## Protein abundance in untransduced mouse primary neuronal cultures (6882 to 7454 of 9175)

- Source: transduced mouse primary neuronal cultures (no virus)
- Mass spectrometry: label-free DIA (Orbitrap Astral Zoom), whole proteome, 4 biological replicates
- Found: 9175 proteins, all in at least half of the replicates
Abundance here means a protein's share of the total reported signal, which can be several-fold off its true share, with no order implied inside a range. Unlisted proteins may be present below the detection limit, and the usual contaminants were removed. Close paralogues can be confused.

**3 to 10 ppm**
Glutamate receptor ionotropic, kainate 1 (Grik1); Netrin-3 (Ntn3); RNA-binding protein 4B (Rbm4b).

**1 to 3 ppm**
ATP-binding cassette subfamily G member 4 (Abcg4); Protein Abitram (Abitram); Acetylcholinesterase (Ache); Adamts17; tRNA-specific adenosine deaminase 2 (Adat2); Activity-dependent neuroprotector homeobox protein 2 (Adnp2); Akap6; Proline-rich AKT1 substrate 1 (Akt1s1); Aldehyde dehydrogenase 1A1 (Aldh1a1); Dolichyl pyrophosphate Glc1Man9GlcNAc2 alpha-1,3-glucosyltransferase (Alg8).
Nucleic acid dioxygenase ALKBH1 (Alkbh1); Alpha-ketoglutarate-dependent dioxygenase alkB homolog 7, mitochondrial (Alkbh7); Alkaline phosphatase, tissue-nonspecific isozyme (Alpl); Aly/REF export factor 2 (Alyref2); AMMECR1-like protein (Ammecr1l); Ankyrin repeat domain-containing protein 13A (Ankrd13a); Ankyrin repeat domain-containing protein 13B (Ankrd13b); Annexin A4 (Anxa4); AP-5 complex subunit beta-1 (Ap5b1); Amyloid beta precursor protein binding family B member 2 (Apbb2).
Rho GTPase-activating protein 17 (Arhgap17); Rho guanine nucleotide exchange factor 28 (Arhgef28); AT-rich interactive domain-containing protein 5B (Arid5b); ARL14 effector protein (Arl14ep); Armadillo repeat-containing X-linked protein 1 (Armcx1); Histone chaperone ASF1A (Asf1a); Cyclic AMP-dependent transcription factor ATF-6 beta (Atf6b); Ubiquitin-like-conjugating enzyme ATG10 (Atg10); Polyamine-transporting ATPase 13A3 (Atp13a3); Axin-1 (Axin1).
Beta-1,3-galactosyltransferase 4 (B3galt4); Galactosylgalactosylxylosylprotein 3-beta-glucuronosyltransferase 2 (B3gat2); Beta-1,4-galactosyltransferase 7 (B4galt7); Bromodomain adjacent to zinc finger domain protein 2B (Baz2b); BBSome complex member BBS5 (Bbs5); Basal cell adhesion molecule (Bcam); BRCA2 and CDKN1A-interacting protein (Bccip); Bcl-2-like protein 2 (Bcl2l2); B-cell CLL/lymphoma 7 protein family member A (Bcl7a); BCLAF1 and THRAP3 family member 3 (Bclaf3).
Biglycan (Bgn); Bromodomain-containing protein 7 (Brd7); BTB/POZ domain-containing protein 10 (Btbd10); Btbd2; BUD13 homolog (Bud13); Carbonic anhydrase-related protein 10 (Ca10); Voltage-dependent calcium channel gamma-3 subunit (Cacng3); Voltage-dependent calcium channel gamma-7 subunit (Cacng7); Cald1; Calcium/calmodulin-dependent protein kinase type 1G (Camk1g).
Calpain-10 (Capn10); Caveolin-1 (Cav1); Protein CBFA2T2 (Cbfa2t2); Coiled-coil domain-containing protein 137 (Ccdc137); Coiled-coil domain-containing protein 167 (Ccdc167); Coiled-coil domain-containing protein 85B (Ccdc85b); CCN family member 1 (Ccn1); Cyclin-Q (Ccnq); CD2-associated protein (Cd2ap); Codanin-1 (Cdan1).
CDAN1-interacting nuclease 1 (Cdin1); Mitochondrial tRNA methylthiotransferase CDK5RAP1 (Cdk5rap1); Cyclin-dependent kinase 8 (Cdk8); Cyclin-dependent kinase inhibitor 1B (Cdkn1b); Cell surface hyaluronidase (Cemip2); Cilia- and flagella-associated protein 298 (Cfap298); Chpf2; Carbohydrate sulfotransferase 1 (Chst1); Carbohydrate sulfotransferase 11 (Chst11); Inhibitor of nuclear factor kappa-B kinase subunit alpha (Chuk).
Corepressor interacting with RBPJ 1 (Cir1); Bis(monoacylglycero)phosphate synthase CLN5 (Cln5); Carboxymethylenebutenolidase homolog (Cmbl); Nuclear envelope phosphatase-regulatory subunit 1 (Cnep1r1); Metal transporter CNNM1 (Cnnm1); CCR4-NOT transcription complex subunit 6 (Cnot6); CCR4-NOT transcription complex subunit 6-like (Cnot6l); Collagen alpha-2(IV) chain (Col4a2); Protoheme IX farnesyltransferase, mitochondrial (Cox10); Cytochrome c oxidase copper chaperone (Cox17).
Cytochrome c oxidase assembly protein COX18, mitochondrial (Cox18); Carnitine O-palmitoyltransferase 1, liver isoform (Cpt1a); Cyclic AMP-responsive element-binding protein 1 (Creb1); Protein disulfide isomerase Creld2 (Creld2); Copper homeostasis protein cutC homolog (Cutc); Lysosomal membrane ascorbate-dependent ferrireductase CYB561A3 (Cyb561a3); Cytochrome b5 reductase 4 (Cyb5r4); UPF0462 protein C4orf33 homolog (D3Ertd751e); Dachshund homolog 2 (Dach2); Acyl-CoA-binding protein (Dbi).
DDB1- and CUL4-associated factor 10 (Dcaf10); DDB1- and CUL4-associated factor 11 (Dcaf11); DCN1-like protein 4 (Dcun1d4); Triacylglycerol hydrolase DDHD2 (Ddhd2); Epithelial discoidin domain-containing receptor 1 (Ddr1); Probable ATP-dependent RNA helicase DDX10 (Ddx10); Probable ATP-dependent RNA helicase DDX49 (Ddx49); Differentially expressed in FDCP 8 (Def8); DENN domain-containing protein 5A (Dennd5a); Diacylglycerol O-acyltransferase 1 (Dgat1).
Integral membrane protein DGCR2/IDD (Dgcr2); Protein DGCR6 (Dgcr6); Probable ATP-dependent RNA helicase DHX40 (Dhx40); ATP-dependent RNA helicase DHX8 (Dhx8); Divergent protein kinase domain 2A (Dipk2a); DNL-type zinc finger protein (Dnlz); Dynamin-binding protein (Dnmbp); Diphthine--ammonia ligase (Dph6); Protein Dr1 (Dr1); DNA damage-regulated autophagy modulator protein 2 (Dram2).
Dual serine/threonine and tyrosine protein kinase (Dstyk); E3 ubiquitin-protein ligase DTX1 (Dtx1); Dual specificity protein phosphatase 8 (Dusp8); Decapping and exoribonuclease protein (Dxo); Endothelin-converting enzyme 1 (Ece1); Egl nine homolog 1 (Egln1); Early growth response protein 1 (Egr1); Eukaryotic translation initiation factor 5A-2 (Eif5a2); Zinc phosphodiesterase ELAC protein 1 (Elac1); Homeobox protein EMX1 (Emx1).
Ectonucleotide pyrophosphatase/phosphodiesterase family member 1 (Enpp1); Band 4.1-like protein 4B (Epb41l4b); Ephrin type-A receptor 3 (Epha3); Epidermal growth factor receptor substrate 15 (Eps15); GTPase Era, mitochondrial (Eral1); DNA excision repair protein ERCC-6 (Ercc6); Protein phosphatase EYA3 (Eya3); Coagulation factor X (F10); Fumarylacetoacetase (Fah); Protein FAM110B (Fam110b).
Protein FAM13C (Fam13c); Uncharacterized protein FAM241A (Fam241a); FERM, ARHGEF and pleckstrin domain-containing protein 2 (Farp2); Phenylalanine--tRNA ligase, mitochondrial (Fars2); Fas-activated serine/threonine kinase (Fastk); F-box DNA helicase 1 (Fbh1); F-box/LRR-repeat protein 8 (Fbxl8); F-box only protein 28 (Fbxo28); F-box only protein 31 (Fbxo31); F-box only protein 44 (Fbxo44).
F-box only protein 46 (Fbxo46); F-box only protein 9 (Fbxo9); FHF complex subunit HOOK-interacting protein 2B (Fhip2b); Bis(5'-adenosyl)-triphosphatase (Fhit); Forkhead box protein P2 (Foxp2); FERM domain-containing protein 4B (Frmd4b); Follistatin-related protein 5 (Fstl5); tRNA (cytidine(32)/guanosine(34)-2'-O)-methyltransferase (Ftsj1); Furin (Furin); Fizzy-related protein homolog (Fzr1).
Gamma-aminobutyric acid receptor subunit delta (Gabrd); Gamma-aminobutyric acid receptor subunit gamma-1 (Gabrg1); Polypeptide N-acetylgalactosaminyltransferase 11 (Galnt11); Galntl6; Galactose-1-phosphate uridylyltransferase (Galt); Gem-associated protein 7 (Gemin7); FAD-linked sulfhydryl oxidase ALR (Gfer); Gametogenetin-binding protein 2 (Ggnbp2); D-glucuronyl C5-epimerase (Glce); Glycerate kinase (Glyctk).
Golgi membrane protein 1 (Golm1); GPALPP motifs-containing protein 1 (Gpalpp1); G patch domain-containing protein 11 (Gpatch11); Integral membrane protein GPR180 (Gpr180); G protein-coupled receptor associated sorting protein 3 (Gprasp3); G-protein coupled receptor family C group 5 member B (Gprc5b); Glutamate receptor ionotropic, delta-2 (Grid2); Metabotropic glutamate receptor 8 (Grm8); Growth hormone-regulated TBC protein 1 (Grtp1); Transcription initiation factor IIA subunit 2 (Gtf2a2).
GTP-binding protein 10 (Gtpbp10); H2-K1; H-2 class I histocompatibility antigen, L-D alpha chain (H2-L); Histone deacetylase 8 (Hdac8); Heme-binding protein 1 (Hebp1); Probable E3 ubiquitin-protein ligase HECTD2 (Hectd2); Hepatic and glial cell adhesion molecule (Hepacam); Hexosaminidase D (Hexd); Protein HEXIM1 (Hexim1); Protein HIRA (Hira).
Transcription factor HIVEP2 (Hivep2); Homeobox-containing protein 1 (Hmbox1); Abasic site processing protein HMCES (Hmces); 3-hydroxy-3-methylglutaryl-CoA lyase, cytoplasmic (Hmgcll1); Heme oxygenase 1 (Hmox1); HSPB1-associated protein 1 (Hspbap1); Hyaluronidase-2 (Hyal2); Probable gluconokinase (Idnk); Integrator complex subunit 14 (Ints14); Iron-sulfur cluster assembly 2 homolog, mitochondrial (Isca2).
Interferon-stimulated 20 kDa exonuclease-like 2 (Isg20l2); Pre-mRNA-splicing factor ISY1 homolog (Isy1); Integrin beta-3 (Itgb3); Integrin beta-8 (Itgb8); Junctional cadherin 5-associated protein (Jcad); Probable JmjC domain-containing histone demethylation protein 2C (Jmjd1c); Josephin-1 (Josd1); Josephin-2 (Josd2); Protein JTB (Jtb); Transcription factor JunB (Junb).
Potassium voltage-gated channel subfamily A member 2 (Kcna2); Potassium voltage-gated channel subfamily B member 1 (Kcnb1); Voltage-gated inwardly rectifying potassium channel KCNH7 (Kcnh7); ATP-sensitive inward rectifier potassium channel 11 (Kcnj11); BTB/POZ domain-containing protein KCTD5 (Kctd5); ER lumen protein-retaining receptor 3 (Kdelr3); Lysine-specific demethylase 6B (Kdm6b); Ketohexokinase (Khk); Uncharacterized protein KIAA1671 (Kiaa1671); KICSTOR subunit 2 (Kics2).
Kif13b; Krueppel-like factor 13 (Klf13); Kelch domain-containing protein 2 (Klhdc2); Kelch-like protein 26 (Klhl26); Kinetochore-associated protein 1 (Kntc1); KICSTOR complex protein kaptin (Kptn); LIM/homeobox protein Lhx2 (Lhx2); Lipoyl amidotransferase LIPT1, mitochondrial (Lipt1); Protein limb expression 1 homolog (Lix1); Protein LLP homolog (Llph).
Leucine-rich repeat and fibronectin type-III domain-containing protein 2 (Lrfn2); Leucine-rich repeat-containing protein 75A (Lrrc75a); Leucine-rich repeat neuronal protein 3 (Lrrn3); LYR motif-containing protein 1 (Lyrm1); Transcription factor MafG (Mafg); Protein MAK16 homolog (Mak16); Mitochondrial assembly of ribosomal large subunit protein 1 (Malsu1); Man1c1; Alpha-mannosidase 2 (Man2a1); Mitogen-activated protein kinase kinase kinase 13 (Map3k13).
Mitogen-activated protein kinase 11 (Mapk11); Mitogen-activated protein kinase 14 (Mapk14); Microtubule-associated serine/threonine-protein kinase 2 (Mast2); Cell surface glycoprotein MUC18 (Mcam); Induced myeloid leukemia cell differentiation protein Mcl-1 homolog (Mcl1); Homeobox protein Meis2 (Meis2); Histone-arginine methyltransferase METTL23 (Mettl23); RNA-binding protein MEX3B (Mex3b); Alpha-1,6-mannosylglycoprotein 6-beta-N-acetylglucosaminyltransferase B (Mgat5b); Mitochondrial genome maintenance exonuclease 1 (Mgme1).
Probable ubiquitin carboxyl-terminal hydrolase MINDY-4 (Mindy4); Protein MIX23 (Mix23); Proliferation marker protein Ki-67 (Mki67); MAP kinase-interacting serine/threonine-protein kinase 1 (Mknk1); E3 ubiquitin-protein ligase makorin-3 (Mkrn3); MLX-interacting protein (Mlxip); Neprilysin (Mme); Motile sperm domain-containing protein 3 (Mospd3); U3 small nucleolar ribonucleoprotein protein MPP10 (Mphosph10); MAGUK p55 subfamily member 7 (Mpp7).
Mpv17-like protein 2 (Mpv17l2); Double-strand break repair protein MRE11 (Mre11); Large ribosomal subunit protein mL42 (Mrpl42); Large ribosomal subunit protein mL50 (Mrpl50); Large ribosomal subunit protein mL52 (Mrpl52); Myocardin-related transcription factor A (Mrtfa); Myb/SANT-like DNA-binding domain-containing protein 2 (Msantd2); E3 ubiquitin-protein ligase MSL2 (Msl2); Metal-response element-binding transcription factor 2 (Mtf2); Methionyl-tRNA formyltransferase, mitochondrial (Mtfmt).
Mtg2; Bifunctional methylenetetrahydrofolate dehydrogenase/cyclohydrolase 2, mitochondrial (Mthfd2l); Translation initiation factor IF-3, mitochondrial (Mtif3); Phosphatidylinositol-3,5-bisphosphate 3-phosphatase MTMR14 (Mtmr14); Myosin light chain 6B (Myl6b); N-alpha-acetyltransferase 16, NatA auxiliary subunit (Naa16); N-alpha-acetyltransferase 38, NatC auxiliary subunit (Naa38); NGFI-A-binding protein 2 (Nab2); Nav2; Ncbp2as2.
Nuclear receptor coactivator 2 (Ncoa2); Nuclear receptor coactivator 6 (Ncoa6); Nectin-3 (Nectin3); Serine/threonine-protein kinase Nek3 (Nek3); Negative elongation factor E (Nelfe); Nuclear envelope integral membrane protein 1 (Nemp1); Neudesin (Nenf); Neuropilin and tolloid-like protein 1 (Neto1); Nuclear factor 1 A-type (Nfia); Nuclear factor interleukin-3-regulated protein (Nfil3).
E3 ubiquitin-protein ligase NHLRC1 (Nhlrc1); Nicotinamide/nicotinic acid mononucleotide adenylyltransferase 1 (Nmnat1); Nicotinamide/nicotinic acid mononucleotide adenylyltransferase 2 (Nmnat2); Nucleolar protein 10 (Nol10); Atrial natriuretic peptide receptor 2 (Npr2); GATOR1 complex protein NPRL3 (Nprl3); Nuclear receptor subfamily 2 group C member 2 (Nr2c2); Nuclear receptor subfamily 2 group F member 6 (Nr2f6); Nuclear receptor subfamily 4 group A member 1 (Nr4a1); Nuclear receptor-binding factor 2 (Nrbf2).
Neurogranin (Nrgn); Neurensin-1 (Nrsn1); Histone-lysine N-methyltransferase, H3 lysine-36 specific (Nsd1); Histone-lysine N-methyltransferase NSD3 (Nsd3); 5'-nucleotidase (Nt5e); Netrin-G1 (Ntng1); NUAK family SNF1-like kinase 1 (Nuak1); m7GpppN-mRNA hydrolase NUDT17 (Nudt17); Nucleoporin NUP42 (Nup42); Nucleoredoxin (Nxn).
Protein NYNRIN (Nynrin); ADP-ribose glycohydrolase OARD1 (Oard1); Obscurin-like protein 1 (Obsl1); Prolyl 3-hydroxylase OGFOD1 (Ogfod1); 2-oxoglutarate and iron-dependent oxygenase domain-containing protein 2 (Ogfod2); OTU domain-containing protein 7A (Otud7a); P2Y purinoceptor 1 (P2ry1); Prolyl 3-hydroxylase 1 (P3h1); Pantothenate kinase 1 (Pank1); Pantothenate kinase 2, mitochondrial (Pank2).
Pantothenate kinase 3 (Pank3); Membrane progesterone receptor epsilon (Paqr9); Protein mono-ADP-ribosyltransferase PARP8 (Parp8); Pre-B-cell leukemia transcription factor 2 (Pbx2); Protocadherin alpha-10 (Pcdha10); Pcdha2; Pcdha3; Pcdha5; Pcdha6; Pcdhb20.
Pcdhga10; Pcdhga12; Pcdhga5; Pcdhga6; Pcdhga8; Polycomb group RING finger protein 1 (Pcgf1); Polycomb group RING finger protein 2 (Pcgf2); PEST proteolytic signal-containing nuclear protein (Pcnp); Proprotein convertase subtilisin/kexin type 5 (Pcsk5); High affinity cGMP-specific 3',5'-cyclic phosphodiesterase 9A (Pde9a).
All trans-polyprenyl-diphosphate synthase PDSS2 (Pdss2); PDZ domain-containing protein 4 (Pdzd4); Retrotransposon-derived protein PEG10 (Peg10); E3 ubiquitin-protein ligase pellino homolog 2 (Peli2); Pfdn4; Polyhomeotic-like protein 1 (Phc1); Histone lysine demethylase PHF8 (Phf8); E3 SUMO-protein ligase PIAS2 (Pias2); Glucosaminyl-phosphatidylinositol-acyltransferase PIGW (Pigw); Phosphatidylinositol 4-phosphate 5-kinase type-1 alpha (Pip5k1a).
Pleckstrin homology domain-containing family F member 2 (Plekhf2); Inactive phospholipid phosphatase 7 (Plpp7); Podocalyxin-like protein 2 (Podxl2); GDP-fucose protein O-fucosyltransferase 1 (Pofut1); Pogo transposable element with KRAB domain (Pogk); DNA polymerase delta subunit 3 (Pold3); DNA-directed RNA polymerase I subunit RPA49 (Polr1e); DNA-directed RNA polymerase II subunit RPB9 (Polr2i); DNA-directed RNA polymerase III subunit RPC4 (Polr3d); Ribonuclease P protein subunit p20 (Pop7).
Liprin-beta-1 (Ppfibp1); Peptidyl-prolyl cis-trans isomerase E (Ppie); Protein phosphatase 1 regulatory subunit 14C (Ppp1r14c); Lysosomal thioesterase PPT2 (Ppt2); Protein regulator of cytokinesis 1 (Prc1); PR domain zinc finger protein 10 (Prdm10); Protein kinase C theta type (Prkcq); cGMP-dependent protein kinase 1 (Prkg1); Protein arginine N-methyltransferase 6 (Prmt6); Protein arginine N-methyltransferase 9 (Prmt9).
Prominin-1 (Prom1); Serine protease 23 (Prss23); Protein prune homolog 2 (Prune2); PSME3-interacting protein (Psme3ip1); Ptar1; Probable peptidyl-tRNA hydrolase (Ptrh1); Pituitary tumor-transforming gene 1 protein-interacting protein (Pttg1ip); Pseudouridylate synthase 7 homolog (Pus7); Peroxisomal membrane protein 4 (Pxmp4); Glycogen phosphorylase, muscle form (Pygm).
Ras-related protein Rab-27B (Rab27b); Ras-related protein Rab-43 (Rab43); UV excision repair protein RAD23 homolog A (Rad23a); Ankycorbin (Rai14); Ral guanine nucleotide dissociation stimulator (Ralgds); Ran-binding protein 17 (Ranbp17); Rapgef6; Rap guanine nucleotide exchange factor-like 1 (Rapgefl1); Probable RNA-binding protein 19 (Rbm19); RNA-binding protein 27 (Rbm27).
RNA-binding protein 34 (Rbm34); RCC1 and BTB domain-containing protein 1 (Rcbtb1); RCC1 and BTB domain-containing protein 2 (Rcbtb2); REST corepressor 2 (Rcor2); Receptor expression-enhancing protein 6 (Reep6); DNA-binding protein REPIN1 (Repin1); Arginine-glutamic acid dipeptide repeats protein (Rere); RNA exonuclease 1 homolog (Rexo1); Replication factor C subunit 1 (Rfc1); Beta-1,3-N-acetylglucosaminyltransferase radical fringe (Rfng).
Rho-related GTP-binding protein RhoQ (Rhoq); RNA ligase 1 (Rlig1); Ribonuclease H2 subunit A (Rnaseh2a); Ribonuclease H2 subunit B (Rnaseh2b); Rho-related GTP-binding protein Rho6 (Rnd1); Rho-related GTP-binding protein RhoE (Rnd3); RING finger protein 112 (Rnf112); E3 ubiquitin-protein ligase RNF126 (Rnf126); E3 ubiquitin-protein ligase RNF139 (Rnf139); E3 ubiquitin-protein ligase RNF34 (Rnf34).
RNA-binding region-containing protein 3 (Rnpc3); Protein fantom (Rpgrip1l); Ribonuclease P protein subunit p38 (Rpp38); Active regulator of SIRT1 (Rps19bp1); Rps4l; Ribosomal protein S6 kinase beta-2 (Rps6kb2); Ras-related protein R-Ras (Rras); Ribonucleoside-diphosphate reductase subunit M2 (Rrm2); R-spondin-3 (Rspo3); Serine/Arginine-related protein 53 (Rsrc1).
Replication termination factor 2 (Rtf2); Protein CBFA2T1 (Runx1t1); RWD domain-containing protein 4 (Rwdd4); Ryanodine receptor 3 (Ryr3); Protein S100-A11 (S100a11); Protein strawberry notch homolog 2 (Sbno2); Sodium channel regulatory subunit beta-3 (Scn3b); Signal peptide, CUB and EGF-like domain-containing protein 3 (Scube3); Succinate dehydrogenase assembly factor 1, mitochondrial (Sdhaf1); Selenocysteine insertion sequence-binding protein 2-like (Secisbp2l).
Semaphorin-6B (Sema6b); Septin-4 (Septin4); Serpinb9; Sestrin-3 (Sesn3); Scm-like with four MBT domains protein 1 (Sfmbt1); SAGA-associated factor 29 (Sgf29); Small glutamine-rich tetratricopeptide repeat-containing protein beta (Sgtb); SH3 domain-containing protein 19 (Sh3d19); SH2 domain-containing adapter protein F (Shf); Protein shisa-6 (Shisa6).
Sedoheptulokinase (Shpk); NAD-dependent protein deacylase sirtuin-6 (Sirt6); Solute carrier family 15 member 4 (Slc15a4); Excitatory amino acid transporter 4 (Slc1a6); Sodium-dependent phosphate transporter 1 (Slc20a1); Electrogenic aspartate/glutamate antiporter SLC25A13, mitochondrial (Slc25a13); Mitochondrial ornithine transporter 1 (Slc25a15); Mitochondrial S-adenosylmethionine carrier protein (Slc25a26); Solute carrier family 2, facilitated glucose transporter member 8 (Slc2a8); Neutral amino acid uniporter 4 (Slc36a4).
Zinc transporter ZIP9 (Slc39a9); Large neutral amino acids transporter small subunit 4 (Slc43a2); Proton-associated sugar transporter A (Slc45a1); Sodium/hydrogen exchanger 5 (Slc9a5); Ribosome biogenesis protein SLX9 homolog (Slx9); Telomerase-binding protein EST1A (Smg6); Small integral membrane protein 10-like protein 3 (Smim10l3); Smim26; Survival motor neuron protein (Smn1); Smad nuclear-interacting protein 1 (Snip1).
Sterol O-acyltransferase 1 (Soat1); Suppressor of cytokine signaling 2 (Socs2); Ankyrin repeat domain-containing protein SOWAHC (Sowahc); Signal peptide peptidase-like 2A (Sppl2a); Protein sprouty homolog 2 (Spry2); Polyprenal reductase (Srd5a3); Serum response factor-binding protein 1 (Srfbp1); CMP-N-acetylneuraminate-beta-1,4-galactoside alpha-2,3-sialyltransferase (St3gal3); Alpha-N-acetylgalactosaminide alpha-2,6-sialyltransferase 5 (St6galnac5); Alpha-N-acetylneuraminide alpha-2,8-sialyltransferase (St8sia1).
START domain-containing protein 10 (Stard10); StAR-related lipid transfer protein 3 (Stard3); Stomatin (Stom); Stomatin-like protein 1 (Stoml1); STE20-related kinase adapter protein beta (Stradb); SUN domain-containing ossification factor (Suco); Extracellular sulfatase Sulf-1 (Sulf1); Inactive C-alpha-formylglycine-generating enzyme 2 (Sumf2); Switch-associated protein 70 (Swap70); Synaptophysin-like protein 1 (Sypl1).
Synaptotagmin-17 (Syt17); Transcriptional adapter 3 (Tada3); Transcription initiation factor TFIID subunit 11 (Taf11); Transcription initiation factor TFIID subunit 12 (Taf12); Transcription initiation factor TFIID subunit 2 (Taf2); Transcription initiation factor TFIID subunit 5 (Taf5); Transcription initiation factor TFIID subunit 6 (Taf6); RISC-loading complex subunit TARBP2 (Tarbp2); Protein TASOR 2 (Tasor2); TBC1 domain family member 8 (Tbc1d8).
T-complex protein 11-like protein 2 (Tcp11l2); Dual specificity testis-specific protein kinase 1 (Tesk1); Tesl1; TGF-beta receptor type-1 (Tgfbr1); Trimethylguanosine synthase (Tgs1); Tha1; Thrombospondin-1 (Thbs1); Probable tRNA(His) guanylyltransferase (Thg1l); Mitochondrial import inner membrane translocase subunit Tim9 (Timm9); Transmembrane protein 115 (Tmem115).
E3 ubiquitin-protein ligase TM129 (Tmem129); Transmembrane protein 151A (Tmem151a); Transmembrane protein 161A (Tmem161a); Transmembrane protein 178A (Tmem178a); Transmembrane protein 237 (Tmem237); Transmembrane protein 240 (Tmem240); Protein O-mannosyl-transferase TMEM260 (Tmem260); Tmt1a; Transmembrane O-methyltransferase homolog (Tomt); Torsin-1B (Tor1b).
Tubulin polyglutamylase complex subunit 2 (Tpgs2); TNF receptor-associated factor 4 (Traf4); E3 ubiquitin-protein ligase TRAF7 (Traf7); E3 ubiquitin-protein ligase TRIM13 (Trim13); E3 ubiquitin-protein ligase Trim36 (Trim36); tRNA selenocysteine 1-associated protein 1 (Trnau1ap); tRNA-splicing endonuclease subunit Sen34 (Tsen34); Tetraspanin-33 (Tspan33); Testis-specific Y-encoded-like protein 2 (Tspyl2); Pre-rRNA-processing protein TSR1 homolog (Tsr1).
Tau-tubulin kinase 2 (Ttbk2); Ttc13; TELO2-interacting protein 1 homolog (Tti1); Protein tweety homolog 2 (Ttyh2); Tumor suppressor candidate gene 1 protein homolog (Tusc1); S-adenosyl-L-methionine-dependent tRNA 4-demethylwyosine synthase TYW1 (Tyw1); Ubiquitin/ISG15-conjugating enzyme E2 L6 (Ube2l6); E3 ubiquitin-protein ligase E3D (Ube3d); E3 ubiquitin-protein ligase UHRF1 (Uhrf1); Netrin receptor UNC5D (Unc5d).
Protein unc-79 homolog (Unc79); Up-regulator of cell proliferation (Urgcp); Probable U3 small nucleolar RNA-associated protein 11 (Utp11); U3 small nucleolar RNA-associated protein 14 homolog A (Utp14a); U3 small nucleolar RNA-associated protein 6 homolog (Utp6); Protein UXT (Uxt); Guanine nucleotide exchange factor VAV2 (Vav2); Protein N-lysine methyltransferase METTL21D (Vcpkmt); Vezf1; von Hippel-Lindau disease tumor suppressor (Vhl).
Actin-binding protein WASF2 (Wasf2); WD repeat domain-containing protein 83 (Wdr83); WD repeat-containing protein 89 (Wdr89); Sialate:O-sulfotransferase 1 (Wscd1); DNA repair protein XRCC4 (Xrcc4); YjeF N-terminal domain-containing protein 3 (Yjefn3); Ubiquitin thioesterase OTU1 (Yod1); Zinc finger and BTB domain-containing protein 20 (Zbtb20); Protein archease (Zbtb8os); Probable ribonuclease ZC3H12C (Zc3h12c).
Zinc finger CCHC domain-containing protein 17 (Zcchc17); Zinc finger CCHC domain-containing protein 2 (Zcchc2); Zinc finger CCHC domain-containing protein 8 (Zcchc8); Palmitoyltransferase ZDHHC6 (Zdhhc6); Palmitoyltransferase ZDHHC7 (Zdhhc7); AN1-type zinc finger protein 1 (Zfand1); Zfc3h1; Zfp334; Zfp384; Zfp444.
Zfp644; Zfp869; Zfp9; Abscission/NoCut checkpoint regulator (Zfyve19); Zinc finger CCCH-type with G patch domain-containing protein (Zgpat); Zinc fingers and homeoboxes protein 3 (Zhx3); Zinc finger MYND domain-containing protein 11 (Zmynd11); Zinc finger protein OZF (Znf146); Zinc finger protein 319 (Znf319); Protein ZNF365 (Znf365).
Zinc finger protein 385B (Znf385b); Zinc finger protein 436 (Znf436); Zinc finger protein 574 (Znf574); Zinc finger protein 580 (Znf580); Zinc finger protein 592 (Znf592); Zinc finger protein 608 (Znf608); Zinc finger protein 655 (Znf655); Zinc finger protein 672 (Znf672); Zinc finger protein 768 (Znf768); Zinc finger protein 787 (Znf787).